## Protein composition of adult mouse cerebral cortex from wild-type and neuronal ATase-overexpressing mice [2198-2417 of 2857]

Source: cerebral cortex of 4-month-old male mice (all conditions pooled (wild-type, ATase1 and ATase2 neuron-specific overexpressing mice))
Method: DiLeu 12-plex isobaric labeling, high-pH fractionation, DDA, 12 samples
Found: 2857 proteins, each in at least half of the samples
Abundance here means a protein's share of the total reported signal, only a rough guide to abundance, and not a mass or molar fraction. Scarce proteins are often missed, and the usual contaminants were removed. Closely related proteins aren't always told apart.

Rank,Symbol,Protein id,Protein,Amount (ppm)
2198,Acss2,Q9QXG4,"Acetyl-coenzyme A synthetase, cytoplasmic",94
2199,Dkk3,Q9QUN9,Dickkopf-related protein 3,94
2200,Rpsa,P14206,Small ribosomal subunit protein uS2,94
2201,Usp24,B1AY13,Ubiquitin carboxyl-terminal hydrolase 24,94
2202,Bcas2,Q9D287,Pre-mRNA-splicing factor SPF27,94
2203,Rab22a,P35285,Ras-related protein Rab-22A,94
2204,Gatm,Q9D964,"Glycine amidinotransferase, mitochondrial",94
2205,U2surp,Q6NV83,U2 snRNP-associated SURP motif-containing protein,94
2206,Nudc,O35685,Nuclear migration protein nudC,94
2207,Uchl3/Uchl4,Q9JKB1,Ubiquitin carboxyl-terminal hydrolase isozyme L3,94
2208,Slc7a8,Q9QXW9,Large neutral amino acids transporter small subunit 2,94
2209,Gnal,Q8CGK7,Guanine nucleotide-binding protein G(olf) subunit alpha,93
2210,Spire1,Q52KF3,Protein spire homolog 1,93
2211,Dmac2l,Q9CRA7,"ATP synthase subunit s, mitochondrial",93
2212,Ppp2r2b,Q6ZWR4,Serine/threonine-protein phosphatase 2A 55 kDa regulatory subunit B beta isoform,93
2213,Bsdc1,Q80Y55,BSD domain-containing protein 1,93
2214,Sorl1,O88307,Sortilin-related receptor,93
2215,Arfgap2,Q99K28,ADP-ribosylation factor GTPase-activating protein 2,92
2216,Prmt1,Q9JIF0,Protein arginine N-methyltransferase 1,92
2217,Psmb3,Q9R1P1,Proteasome subunit beta type-3,92
2218,Rgs6,Q9Z2H2,Regulator of G-protein signaling 6,92
2219,Ndufaf1,Q9CWX2,"Complex I intermediate-associated protein 30, mitochondrial",92
2220,Akt3,Q9WUA6,RAC-gamma serine/threonine-protein kinase,92
2221,Dtd2,Q8BHA3,D-aminoacyl-tRNA deacylase 2,92
2222,Dhx30,Q99PU8,ATP-dependent RNA helicase DHX30,92
2223,Vat1,Q62465,Synaptic vesicle membrane protein VAT-1 homolog,92
2224,Prex1,Q69ZK0,"Phosphatidylinositol 3,4,5-trisphosphate-dependent Rac exchanger 1 protein",92
2225,Armt1,A6H630,Damage-control phosphatase ARMT1,91
2226,Scfd1,Q8BRF7,Sec1 family domain-containing protein 1,91
2227,Sez6l,Q6P1D5,Seizure 6-like protein,91
2228,Kiaa1671,Q8BRV5,Uncharacterized protein KIAA1671,91
2229,Bub3,Q9WVA3,Mitotic checkpoint protein BUB3,90
2230,Aamdc,Q8R0P4,Mth938 domain-containing protein,90
2231,Micu1,Q8VCX5,"Calcium uptake protein 1, mitochondrial",90
2232,Ktn1,Q61595,Kinectin,90
2233,Mapk8ip3,Q9ESN9,C-Jun-amino-terminal kinase-interacting protein 3,90
2234,Cnot10,Q8BH15,CCR4-NOT transcription complex subunit 10,90
2235,Cdipt,Q8VDP6,CDP-diacylglycerol--inositol 3-phosphatidyltransferase,90
2236,Osbpl10,S4R1M9,Oxysterol-binding protein-related protein 10,90
2237,Slc25a51,Q5HZI9,Mitochondrial nicotinamide adenine dinucleotide transporter SLC25A51,89
2238,Cpt1a,P97742,"Carnitine O-palmitoyltransferase 1, liver isoform",89
2239,Preb,Q9WUQ2,Guanine nucleotide-exchange factor SEC12,89
2240,Prkar1b,P12849,cAMP-dependent protein kinase type I-beta regulatory subunit,89
2241,Sh2d5,Q8JZW5,SH2 domain-containing protein 5,89
2242,Adpgk,Q8VDL4,ADP-dependent glucokinase,89
2243,Pmpcb,Q9CXT8,Mitochondrial-processing peptidase subunit beta,89
2244,Gldc,Q91W43,"Glycine dehydrogenase (decarboxylating), mitochondrial",88
2245,Tsc2,Q61037,Tuberin,88
2246,Vps33b,P59016,Vacuolar protein sorting-associated protein 33B,88
2247,Apoa4,P06728,Apolipoprotein A-IV,88
2248,Cul1,Q9WTX6,Cullin-1,88
2249,Sord,Q64442,Sorbitol dehydrogenase,88
2250,Rbm25,B2RY56,RNA-binding protein 25,88
2251,Gba2,Q69ZF3,Non-lysosomal glucosylceramidase,87
2252,Brd3/Brd4/Brdt,Q8K2F0,Bromodomain-containing protein 3,87
2253,Ubr3,Q5U430,E3 ubiquitin-protein ligase UBR3,87
2254,Fbxl16,A2RT62,F-box/LRR-repeat protein 16,87
2255,Sec61a2/Sec61a1,Q9JLR1,Protein transport protein Sec61 subunit alpha isoform 2,87
2256,Cacng2,O88602,Voltage-dependent calcium channel gamma-2 subunit,87
2257,Dpp8,Q80YA7,Dipeptidyl peptidase 8,87
2258,Slc25a42,Q8R0Y8,Mitochondrial coenzyme A transporter SLC25A42,87
2259,Mapk9/Mapk10/Mapk8,Q9WTU6,Mitogen-activated protein kinase 9,87
2260,Srsf4,Q8VE97,Serine/arginine-rich splicing factor 4,87
2261,Ndufb11,O09111,"NADH dehydrogenase [ubiquinone] 1 beta subcomplex subunit 11, mitochondrial",87
2262,Stx4,P70452,Syntaxin-4,87
2263,Ywhah,P68510,14-3-3 protein eta,87
2264,Snu13,Q9D0T1,NHP2-like protein 1,87
2265,Nudt11/Nudt10,P0C028,Diphosphoinositol polyphosphate phosphohydrolase 3-beta,87
2266,Sdr39u1,Q5M8N4,Epimerase family protein SDR39U1,87
2267,Uba6,Q8C7R4,Ubiquitin-like modifier-activating enzyme 6,86
2268,Sort1,Q6PHU5,Sortilin,86
2269,Rpl30,P62889,Large ribosomal subunit protein eL30,86
2270,Ubtf,P25976,Nucleolar transcription factor 1,86
2271,Eif5a2/Eif5a,Q8BGY2,Eukaryotic translation initiation factor 5A-2,86
2272,Ptbp2,Q91Z31,Polypyrimidine tract-binding protein 2,86
2273,Atl3,Q91YH5,Atlastin-3,86
2274,Tfrc,Q62351,Transferrin receptor protein 1,86
2275,Wdr26,Q8C6G8,WD repeat-containing protein 26,86
2276,Spata2,Q8K004,Spermatogenesis-associated protein 2,86
2277,Aars2,Q14CH7,"Alanine--tRNA ligase, mitochondrial",86
2278,Ip6k1,Q6PD10,Inositol hexakisphosphate kinase 1,86
2279,Nagk,Q9QZ08,N-acetyl-D-glucosamine kinase,86
2280,Arl3,Q9WUL7,ADP-ribosylation factor-like protein 3,86
2281,Eif3g,Q9Z1D1,Eukaryotic translation initiation factor 3 subunit G,85
2282,Galk1,Q9R0N0,Galactokinase,85
2283,Nfu1,Q9QZ23,"NFU1 iron-sulfur cluster scaffold homolog, mitochondrial",85
2284,Enpep,P16406,Glutamyl aminopeptidase,85
2285,Rpl12,P35979,Large ribosomal subunit protein uL11,85
2286,Gcdh,Q60759,"Glutaryl-CoA dehydrogenase, mitochondrial",85
2287,Eif4e,P63073,Eukaryotic translation initiation factor 4E,85
2288,Abraxas2,Q3TCJ1,BRISC complex subunit Abraxas 2,85
2289,Wfs1,P56695,Wolframin,85
2290,Smcr8,Q3UMB5,Guanine nucleotide exchange protein SMCR8,85
2291,Prdx4,O08807,Peroxiredoxin-4,85
2292,Mecr,Q9DCS3,"Enoyl-[acyl-carrier-protein] reductase, mitochondrial",85
2293,Arfgef2,A2A5R2,Brefeldin A-inhibited guanine nucleotide-exchange protein 2,84
2294,Diras2,Q5PR73,GTP-binding protein Di-Ras2,84
2295,Itgb8,Q0VBD0,Integrin beta-8,84
2296,Eif4enif1,Q9EST3,Eukaryotic translation initiation factor 4E transporter,84
2297,Lactb2,Q99KR3,Endoribonuclease LACTB2,84
2298,Erc1,Q99MI1,ELKS/Rab6-interacting/CAST family member 1,84
2299,Slk,O54988,STE20-like serine/threonine-protein kinase,84
2300,Ranbp9,P69566,Ran-binding protein 9,84
2301,Seh1l,Q8R2U0,Nucleoporin SEH1,84
2302,Ggact,Q923B0,Gamma-glutamylaminecyclotransferase,84
2303,Apoa2,P09813,Apolipoprotein A-II,84
2304,Tex2,Q6ZPJ0,Testis-expressed protein 2,84
2305,Zranb2,Q9R020,Zinc finger Ran-binding domain-containing protein 2,84
2306,Atg9a,Q68FE2,Autophagy-related protein 9A,84
2307,Htatsf1,Q8BGC0,17S U2 SnRNP complex component HTATSF1,84
2308,Rala,P63321,Ras-related protein Ral-A,84
2309,Bola1,Q9D8S9,BolA-like protein 1,83
2310,Eif1ax/Eif1a,Q8BMJ3,"Eukaryotic translation initiation factor 1A, X-chromosomal",83
2311,Rpl9,P51410,Large ribosomal subunit protein uL6,83
2312,Ergic1,Q9DC16,Endoplasmic reticulum-Golgi intermediate compartment protein 1,83
2313,Map4k2,Q61161,Mitogen-activated protein kinase kinase kinase kinase 2,83
2314,Ano8,Q6PB70,Anoctamin-8,83
2315,Rpl17,Q9CPR4,Large ribosomal subunit protein uL22,83
2316,Tnpo3/Dph2,Q6P2B1,Transportin-3,83
2317,Mogs,Q80UM7,Mannosyl-oligosaccharide glucosidase,83
2318,Cpsf7,Q8BTV2,Cleavage and polyadenylation specificity factor subunit 7,83
2319,Slmap,Q3URD3,Sarcolemmal membrane-associated protein,83
2320,Nup155,Q99P88,Nuclear pore complex protein Nup155,83
2321,Gdpd5,Q640M6,Glycerophosphodiester phosphodiesterase domain-containing protein 5,83
2322,Smarca4,Q3TKT4,SWI/SNF-related matrix-associated actin-dependent regulator of chromatin subfamily A member 4,83
2323,Abhd14b,Q8VCR7,Putative protein-lysine deacylase ABHD14B,83
2324,Ccdc124,Q9D8X2,Coiled-coil domain-containing protein 124,83
2325,Fam81a,Q3UXZ6,Protein FAM81A,83
2326,Thsd7a,Q69ZU6,Thrombospondin type-1 domain-containing protein 7A,82
2327,Srsf2,Q62093,Serine/arginine-rich splicing factor 2,82
2328,Wwp1,Q8BZZ3,NEDD4-like E3 ubiquitin-protein ligase WWP1,82
2329,Tbr1,Q64336,T-box brain protein 1,82
2330,Rdh14,Q9ERI6,Retinol dehydrogenase 14,82
2331,P33monox,Q9DBN4,Putative monooxygenase p33MONOX,82
2332,Smpd3,Q9JJY3,Sphingomyelin phosphodiesterase 3,82
2333,Sarm1,Q6PDS3,NAD(+) hydrolase SARM1,81
2334,Lrrc8a,Q80WG5,Volume-regulated anion channel subunit LRRC8A,81
2335,Clpb,Q60649,Mitochondrial disaggregase,81
2336,Gna11,P21278,Guanine nucleotide-binding protein subunit alpha-11,81
2337,Iqsec3,Q3TES0,IQ motif and SEC7 domain-containing protein 3,81
2338,Pdlim1,O70400,PDZ and LIM domain protein 1,81
2339,Myo1b,P46735,Unconventional myosin-Ib,81
2340,Agpat1,O35083,1-acyl-sn-glycerol-3-phosphate acyltransferase alpha,81
2341,Rabgap1,A2AWA9,Rab GTPase-activating protein 1,81
2342,Gdpgp1,Q3TLS3,GDP-D-glucose phosphorylase 1,81
2343,Cavin1,O54724,Caveolae-associated protein 1,81
2344,Ralbp1,Q62172,RalA-binding protein 1,81
2345,Lcp1,Q61233,Plastin-2,81
2346,Ngly1,Q9JI78,Peptide-N(4)-(N-acetyl-beta-glucosaminyl)asparagine amidase,81
2347,Tcf25,Q8R3L2,Ribosome quality control complex subunit TCF25,81
2348,Cobl,Q5NBX1,Protein cordon-bleu,81
2349,Elmo1,Q8BPU7,Engulfment and cell motility protein 1,80
2350,Wdr48,Q8BH57,WD repeat-containing protein 48,80
2351,Brcc3,P46737,Lys-63-specific deubiquitinase BRCC36,80
2352,Cse1l,Q9ERK4,Exportin-2,80
2353,Otulin,Q3UCV8,Ubiquitin thioesterase otulin,80
2354,Clcn3,P51791,H(+)/Cl(-) exchange transporter 3,80
2355,Dmd,P11531,Dystrophin,80
2356,Gng3,P63216,Guanine nucleotide-binding protein G(I)/G(S)/G(O) subunit gamma-3,80
2357,Brk1,Q91VR8,Protein BRICK1,80
2358,Tenm4,Q3UHK6,Teneurin-4,80
2359,Folh1,O35409,Glutamate carboxypeptidase 2,80
2360,Usp4,P35123,Ubiquitin carboxyl-terminal hydrolase 4,80
2361,Tbcc,Q8VCN9,Tubulin-specific chaperone C,79
2362,Sacs,Q9JLC8,Sacsin,79
2363,Xkr4,Q5GH67,XK-related protein 4,79
2364,Oscp1,Q8BHW2,Protein OSCP1,79
2365,Map9,Q3TRR0,Microtubule-associated protein 9,79
2366,Poldip2,Q91VA6,Polymerase delta-interacting protein 2,79
2367,Gatd1,Q8BFQ8,Glutamine amidotransferase-like class 1 domain-containing protein 1,79
2368,Znf330,Q922H9,Zinc finger protein 330,79
2369,Prpsap1,Q9D0M1,Phosphoribosyl pyrophosphate synthase-associated protein 1,79
2370,Ppib,P24369,Peptidyl-prolyl cis-trans isomerase B,79
2371,Nell2,Q61220,Protein kinase C-binding protein NELL2,79
2372,Exog,Q8C163,"Nuclease EXOG, mitochondrial",79
2373,Ksr2,Q3UVC0,Kinase suppressor of Ras 2,78
2374,Pmm1,O35621,Phosphomannomutase 1,78
2375,Spock2,Q9ER58,Testican-2,78
2376,Atxn10,P28658,Ataxin-10,78
2377,Rad23b,P54728,UV excision repair protein RAD23 homolog B,78
2378,Me1,P06801,NADP-dependent malic enzyme,78
2379,Prune1,Q8BIW1,Exopolyphosphatase PRUNE1,78
2380,Mtss2,Q6P9S0,Protein MTSS 2,78
2381,Klhl22,Q99JN2,Kelch-like protein 22,78
2382,Dtymk,P97930,Thymidylate kinase,78
2383,Opalin,Q7M750,Opalin,78
2384,Fam120c,Q8C3F2,Constitutive coactivator of PPAR-gamma-like protein 2,78
2385,Tub,P50586,Tubby protein,77
2386,Tenm1,Q9WTS4,Teneurin-1,77
2387,Gpc5,Q8CAL5,Glypican-5,77
2388,Rpn2,Q9DBG6,Dolichyl-diphosphooligosaccharide--protein glycosyltransferase subunit 2,77
2389,Lrrc8b,Q5DU41,Volume-regulated anion channel subunit LRRC8B,77
2390,Zzef1,Q5SSH7,Zinc finger ZZ-type and EF-hand domain-containing protein 1,77
2391,Adgrb2,Q8CGM1,Adhesion G protein-coupled receptor B2,77
2392,Gria1,P23818,Glutamate receptor 1,77
2393,Rhof,Q8BYP3,Rho-related GTP-binding protein RhoF,77
2394,Epha4,Q03137,Ephrin type-A receptor 4,77
2395,Begain,Q68EF6,Brain-enriched guanylate kinase-associated protein,77
2396,Clec2l,P0C7M9,C-type lectin domain family 2 member L,76
2397,Hspb1,P14602,Heat shock protein beta-1,76
2398,Cc2d1a,Q8K1A6,Coiled-coil and C2 domain-containing protein 1A,76
2399,Caprin1,Q60865,Caprin-1,76
2400,Hdac4,Q6NZM9,Histone deacetylase 4,76
2401,Golga2,Q921M4,Golgin subfamily A member 2,76
2402,Coq6,Q8R1S0,"Ubiquinone biosynthesis monooxygenase COQ6, mitochondrial",76
2403,Ankrd13d,Q6PD24,Ankyrin repeat domain-containing protein 13D,76
2404,Lims1,Q99JW4,LIM and senescent cell antigen-like-containing domain protein 1,76
2405,Ube2k,P61087,Ubiquitin-conjugating enzyme E2 K,76
2406,Rasgrp2,Q9QUG9,RAS guanyl-releasing protein 2,76
2407,Xrn2,Q9DBR1,5'-3' exoribonuclease 2,76
2408,Abhd11,Q8K4F5,sn-1-specific diacylglycerol lipase ABHD11,76
2409,Ntng1,Q8R4G0,Netrin-G1,76
2410,Map7,O88735,Ensconsin,75
2411,Pde4d,Q01063,"3',5'-cyclic-AMP phosphodiesterase 4D",75
2412,Ehd2,Q8BH64,EH domain-containing protein 2,75
2413,Snx27,Q3UHD6,Sorting nexin-27,75
2414,Gfpt1,P47856,Glutamine--fructose-6-phosphate aminotransferase [isomerizing] 1,75
2415,Dgkh,D3YXJ0,Diacylglycerol kinase eta,75
2416,Hdac11,Q91WA3,Histone deacetylase 11,75
2417,Serpina1d,Q00897,Alpha-1-antitrypsin 1-4,75